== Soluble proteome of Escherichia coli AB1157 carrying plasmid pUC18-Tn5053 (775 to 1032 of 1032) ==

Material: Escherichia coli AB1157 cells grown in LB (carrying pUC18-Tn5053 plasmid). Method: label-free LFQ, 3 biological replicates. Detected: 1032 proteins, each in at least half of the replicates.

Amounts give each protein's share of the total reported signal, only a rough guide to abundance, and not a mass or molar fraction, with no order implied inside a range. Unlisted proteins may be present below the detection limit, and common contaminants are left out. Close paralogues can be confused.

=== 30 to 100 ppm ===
  acrB – Multidrug efflux pump subunit AcrB
  ade – Adenine deaminase
  aroE – Shikimate dehydrogenase (NADP(+))
  bamC – Outer membrane protein assembly factor BamC
  carB – Carbamoyl phosphate synthase large chain
  corC – Magnesium and cobalt efflux protein CorC
  cyaY – Iron-sulfur cluster assembly protein CyaY
  dolP – Outer membrane lipoprotein DolP
  flgF – Flagellar basal-body rod protein FlgF
  folP – Dihydropteroate synthase
  fpr – Flavodoxin/ferredoxin--NADP reductase
  frmB – S-formylglutathione hydrolase FrmB
  garR – 2-hydroxy-3-oxopropionate reductase
  gatD – Galactitol 1-phosphate 5-dehydrogenase
  gldA – Glycerol dehydrogenase
  glgB – 1,4-alpha-glucan branching enzyme GlgB
  glgP – Glycogen phosphorylase
  glnE – Bifunctional glutamine synthetase adenylyltransferase/adenylyl-removing enzyme
  glnQ – Glutamine transport ATP-binding protein GlnQ
  gppA – Guanosine-5'-triphosphate,3'-diphosphate pyrophosphatase
  gsiB – Glutathione-binding protein GsiB
  hisD – Histidinol dehydrogenase
  hisF – Imidazole glycerol phosphate synthase subunit HisF
  iscR – HTH-type transcriptional regulator IscR
  lacZ – Beta-galactosidase
  lexA – LexA repressor
  minC – Septum site-determining protein MinC
  mog – Molybdopterin adenylyltransferase
  murI – Glutamate racemase
  nlpD – Murein hydrolase activator NlpD
  nrdD – Anaerobic ribonucleoside-triphosphate reductase
  nrdR – Transcriptional repressor NrdR
  parE – DNA topoisomerase 4 subunit B
  potA – Spermidine/putrescine import ATP-binding protein PotA
  ptsP – Phosphoenolpyruvate-dependent phosphotransferase system
  queC – 7-cyano-7-deazaguanine synthase
  queD – 6-carboxy-5,6,7,8-tetrahydropterin synthase
  queF – NADPH-dependent 7-cyano-7-deazaguanine reductase
  rbfA – 30S ribosome-binding factor
  rbsD – D-ribose pyranase
  rluC – Ribosomal large subunit pseudouridine synthase C
  rluF – Dual-specificity RNA pseudouridine synthase RluF
  sad – Succinate semialdehyde dehydrogenase [NAD(P)+] Sad
  sdhB – Succinate dehydrogenase iron-sulfur subunit
  tar – Methyl-accepting chemotaxis protein II
  tesA – Thioesterase 1/protease 1/lysophospholipase L1
  tktB – Transketolase 2
  trpB – Tryptophan synthase beta chain
  tsaE – tRNA threonylcarbamoyladenosine biosynthesis protein TsaE
  uspF – Universal stress protein F
  wbbI – Beta-1,6-galactofuranosyltransferase WbbI
  ybhA – Pyridoxal phosphate phosphatase YbhA
  ybhC – Putative acyl-CoA thioester hydrolase YbhC
  ybjX – Uncharacterized protein YbjX
  ycbX – Uncharacterized protein YcbX
  yccU – Uncharacterized protein YccU
  yceI – Protein YceI
  ycgR – Flagellar brake protein YcgR
  yciK – Uncharacterized oxidoreductase YciK
  yecD – Isochorismatase family protein YecD
  yggE – Uncharacterized protein YggE
  ygiW – Protein YgiW
  yibF – Uncharacterized GST-like protein YibF
  yjdM – Protein YjdM

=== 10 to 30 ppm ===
  allR – HTH-type transcriptional repressor AllR
  ampH – D-alanyl-D-alanine-carboxypeptidase/endopeptidase AmpH
  ansB – L-asparaginase 2
  argD – Acetylornithine/succinyldiaminopimelate aminotransferase
  argR – Arginine repressor
  aroD – 3-dehydroquinate dehydratase
  artJ – ABC transporter arginine-binding protein 1
  astC – Succinylornithine transaminase
  birA – Bifunctional ligase/repressor BirA
  bolA – DNA-binding transcriptional regulator BolA
  btsT – Pyruvate/proton symporter BtsT
  btuE – Thioredoxin/glutathione peroxidase BtuE
  carA – Carbamoyl phosphate synthase small chain
  cfa – Cyclopropane-fatty-acyl-phospholipid synthase
  cheA – Chemotaxis protein CheA
  cnoX – Chaperedoxin
  codA – Cytosine deaminase
  cpxR – Transcriptional regulatory protein CpxR
  cra – Catabolite repressor/activator
  cueO – Multicopper oxidase CueO
  cysM – Cysteine synthase B
  cytR – HTH-type transcriptional repressor CytR
  dacC – D-alanyl-D-alanine carboxypeptidase DacC
  dapF – Diaminopimelate epimerase
  dcyD – D-cysteine desulfhydrase
  dnaB – Replicative DNA helicase DnaB
  dsbG – Thiol:disulfide interchange protein DsbG
  dtd – D-aminoacyl-tRNA deacylase
  dusA – tRNA-dihydrouridine(20/20a) synthase
  edd – Phosphogluconate dehydratase
  epd – D-erythrose-4-phosphate dehydrogenase
  epmA – Elongation factor P--(R)-beta-lysine ligase
  evgA – DNA-binding transcriptional activator EvgA
  fadB – Fatty acid oxidation complex subunit alpha
  fadL – Long-chain fatty acid transport protein
  fdx – 2Fe-2S ferredoxin
  fecA – Fe(3+) dicitrate transport protein FecA
  flgG – Flagellar basal-body rod protein FlgG
  fliM – Flagellar motor switch protein FliM
  folB – Dihydroneopterin aldolase
  frdA – Fumarate reductase flavoprotein subunit
  fruA – PTS system fructose-specific EIIB'BC component
  fucI – L-fucose isomerase
  fumC – Fumarate hydratase class II
  gabD – Succinate-semialdehyde dehydrogenase [NADP(+)] GabD
  galR – HTH-type transcriptional regulator GalR
  gcvR – Glycine cleavage system transcriptional repressor
  glnD – Bifunctional uridylyltransferase/uridylyl-removing enzyme
  gntK – Thermoresistant gluconokinase
  gntR – HTH-type transcriptional regulator GntR
  gpmB – Probable phosphoglycerate mutase GpmB
  grxC – Glutaredoxin 3
  gutQ – Arabinose 5-phosphate isomerase GutQ
  hemN – Oxygen-independent coproporphyrinogen III oxidase
  hflC – Modulator of FtsH protease HflC
  hflX – GTPase HflX
  iclR – Transcriptional repressor IclR
  ihfB – Integration host factor subunit beta
  ilvA – L-threonine dehydratase biosynthetic IlvA
  ilvB – Acetolactate synthase isozyme 1 large subunit
  ivy – Inhibitor of vertebrate lysozyme
  kduI – 4-deoxy-L-threo-5-hexosulose-uronate ketol-isomerase
  lasT – Uncharacterized tRNA/rRNA methyltransferase LasT
  leuC – 3-isopropylmalate dehydratase large subunit
  livJ – Leu/Ile/Val-binding protein
  lplA – Lipoate-protein ligase A
  lptB – Lipopolysaccharide export system ATP-binding protein LptB
  lpxC – UDP-3-O-acyl-N-acetylglucosamine deacetylase
  mak – Fructokinase
  malT – HTH-type transcriptional regulator MalT
  menI – 1,4-dihydroxy-2-naphthoyl-CoA hydrolase
  metE – 5-methyltetrahydropteroyltriglutamate--homocysteine methyltransferase
  mlaF – Intermembrane phospholipid transport system ATP-binding protein MlaF
  moaE – Molybdopterin synthase catalytic subunit
  modE – DNA-binding transcriptional dual regulator ModE
  moeB – Molybdopterin-synthase adenylyltransferase
  mrr – Type IV methyl-directed restriction enzyme EcoKMrr
  msrB – Peptide methionine sulfoxide reductase MsrB
  mtfA – Mlc titration factor A
  mukE – Chromosome partition protein MukE
  nadK – NAD kinase
  narP – Nitrate/nitrite response regulator protein NarP
  nirB – Nitrite reductase (NADH) large subunit
  nnr – Bifunctional NAD(P)H-hydrate repair enzyme Nnr
  nudF – ADP-ribose pyrophosphatase
  nuoE – NADH-quinone oxidoreductase subunit E
  nuoL – NADH-quinone oxidoreductase subunit L
  orn – Oligoribonuclease
  oxyR – DNA-binding transcriptional dual regulator OxyR
  ppsR – Phosphoenolpyruvate synthase regulatory protein
  proV – Glycine betaine/proline betaine transport system ATP-binding protein ProV
  psd – Phosphatidylserine decarboxylase proenzyme
  pspA – Phage shock protein A
  ptrA – Protease 3
  purD – Phosphoribosylamine--glycine ligase
  purM – Phosphoribosylformylglycinamidine cyclo-ligase
  purN – Phosphoribosylglycinamide formyltransferase
  putA – Bifunctional protein PutA
  pxpC – 5-oxoprolinase subunit C
  queE – 7-carboxy-7-deazaguanine synthase
  rapZ – RNase adapter protein RapZ
  rdgB – dITP/XTP pyrophosphatase
  rffG – dTDP-glucose 4,6-dehydratase 2
  rhlE – ATP-dependent RNA helicase RhlE
  rlmG – Ribosomal RNA large subunit methyltransferase G
  rlmM – Ribosomal RNA large subunit methyltransferase M
  rlmN – Dual-specificity RNA methyltransferase RlmN
  rnd – Ribonuclease D
  rsmA – Ribosomal RNA small subunit methyltransferase A
  rsmB – Ribosomal RNA small subunit methyltransferase B
  rsmE – Ribosomal RNA small subunit methyltransferase E
  sbcB – Exodeoxyribonuclease I
  secF – Protein translocase subunit SecF
  secG – Protein-export membrane protein SecG
  selB – Selenocysteine-specific elongation factor
  speC – Constitutive ornithine decarboxylase
  speG – Spermidine N(1)-acetyltransferase
  sseB – Protein SseB
  sufC – Probable ATP-dependent transporter SufC
  surE – 5'/3'-nucleotidase SurE
  talA – Transaldolase A
  tcyP – L-cystine transporter TcyP
  tesB – Acyl-CoA thioesterase 2
  tmaR – Pole-localizer protein TmaR
  tmk – Thymidylate kinase
  trkA – Trk system potassium uptake protein TrkA
  trmH – tRNA (guanosine(18)-2'-O)-methyltransferase
  trpA – Tryptophan synthase alpha chain
  truB – tRNA pseudouridine synthase B
  tsaB – tRNA threonylcarbamoyladenosine biosynthesis protein TsaB
  tsr – Methyl-accepting chemotaxis protein I
  tyrR – HTH-type transcriptional regulatory protein TyrR
  ubiH – 2-octaprenyl-6-methoxyphenol hydroxylase
  ung – Uracil-DNA glycosylase
  uvrB – UvrABC system protein B
  xseA – Exodeoxyribonuclease 7 large subunit
  yagU – Inner membrane protein YagU
  ybeD – UPF0250 protein YbeD
  ybhB – UPF0098 protein YbhB
  ybiV – Sugar phosphatase YbiV
  ybjN – Uncharacterized protein YbjN
  yciA – Acyl-CoA thioester hydrolase YciA
  ydcF – Protein YdcF
  yghE – Putative type II secretion system L-type protein YghE
  ygiN – Probable quinol monooxygenase YgiN
  yhaJ – Probable HTH-type transcriptional regulator YhaJ
  yidR – Uncharacterized protein YidR
  yigB – 5-amino-6-(5-phospho-D-ribitylamino)uracil phosphatase YigB
  yigI – Medium/long-chain acyl-CoA thioesterase YigI
  yihX – Alpha-D-glucose 1-phosphate phosphatase YihX
  yiiS – UPF0381 protein YiiS
  yjjG – Pyrimidine 5'-nucleotidase YjjG
  yqjI – Transcriptional regulator YqjI
  ytfJ – Uncharacterized protein YtfJ
  zapD – Cell division protein ZapD
  znuA – High-affinity zinc uptake system protein ZnuA

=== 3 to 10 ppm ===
  allE – (S)-ureidoglycine aminohydrolase
  csqR – HTH-type transcriptional repressor CsqR
  cutC – PF03932 family protein CutC
  exoX – Exodeoxyribonuclease 10
  katE – Catalase HPII
  kduD – 2-dehydro-3-deoxy-D-gluconate 5-dehydrogenase
  leuB – 3-isopropylmalate dehydrogenase
  livK – Leucine-specific-binding protein
  lptD – LPS-assembly protein LptD
  lptG – Lipopolysaccharide export system permease protein LptG
  mdoB – Phosphoglycerol transferase I
  metB – Cystathionine gamma-synthase
  mlaD – Intermembrane phospholipid transport system binding protein MlaD
  mngB – Mannosylglycerate hydrolase
  nuoA – NADH-quinone oxidoreductase subunit A
  pitA – Low-affinity inorganic phosphate transporter PitA
  potF – Putrescine-binding periplasmic protein PotF
  poxB – Pyruvate dehydrogenase [ubiquinone]
  ptsG – PTS system glucose-specific EIICB component
  rcsB – Transcriptional regulatory protein RcsB
  rstA – Transcriptional regulatory protein RstA
  srlB – PTS system glucitol/sorbitol-specific EIIA component
  tilS – tRNA(Ile)-lysidine synthase
  trmO – tRNA (adenine(37)-N6)-methyltransferase
  tyrA – T-protein
  ugpB – sn-glycerol-3-phosphate-binding periplasmic protein UgpB
  yahK – Aldehyde reductase YahK
  ybhK – Putative gluconeogenesis factor
  yfcH – Epimerase family protein YfcH
  yfcL – Uncharacterized protein YfcL
  yfgD – Uncharacterized protein YfgD
  yggN – Uncharacterized protein YggN
  ygiM – Uncharacterized protein YgiM
  yhbW – Luciferase-like monooxygenase
  yqjD – Uncharacterized protein YqjD

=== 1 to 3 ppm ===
  cheZ – Protein phosphatase CheZ
  glnG – DNA-binding transcriptional regulator NtrC
  leuD – 3-isopropylmalate dehydratase small subunit